# Pseudomonas aeruginosa PA5502 – Lipoprotein [Q9HT71]

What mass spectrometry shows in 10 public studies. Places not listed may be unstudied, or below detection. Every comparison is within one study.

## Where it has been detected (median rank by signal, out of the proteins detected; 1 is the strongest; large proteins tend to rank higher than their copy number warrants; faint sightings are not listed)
- cultured cells (Pseudomonas aeruginosa with Pseudomonas phage WCHPA-P1) [#1700 of 3400 (1 study)]
- cultured cells [#1800 of 3300 (7 studies, 1400 to 2600)]
- cultured cells (Pseudomonas aeruginosa with Pseudomonas phage phiKZ) [#1900 of 3000 (2 studies)]

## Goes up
- Pseudomonas aeruginosa cultured in LB medium to early stationary phase | oxaborole-resistant mutant 11 vs wild type | 2.5-fold (n=4)